Title: Arabidopsis thaliana At2g41950/T6D20.26 (At2g41950)

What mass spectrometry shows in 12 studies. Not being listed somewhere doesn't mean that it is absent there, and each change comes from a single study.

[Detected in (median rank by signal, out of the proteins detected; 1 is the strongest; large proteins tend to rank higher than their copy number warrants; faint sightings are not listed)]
* seedling	rank 2400 of 5700 (6 studies, 1500 to 3400)
* rosette	rank 2100 of 4000 (2 studies, 1500 to 2700)
* whole plant	rank 3900 of 6500 (3 studies, 1600 to 4900)

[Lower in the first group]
* seeds of Arabidopsis thaliana accession Cvi-0 vs seeds of Arabidopsis thaliana accession Col-0; Cvi-0 vs Col-0, imbibed seeds, monosomal fraction: 2.4x (n=3)
* Arabidopsis thaliana plants; nitrogen starvation vs control with nitrogen, in atg5 knockout: 4.1x (n=4)
* Arabidopsis thaliana plants; nitrogen starvation vs control with nitrogen, in atg8 nine-gene mutant: 4.1x (n=4)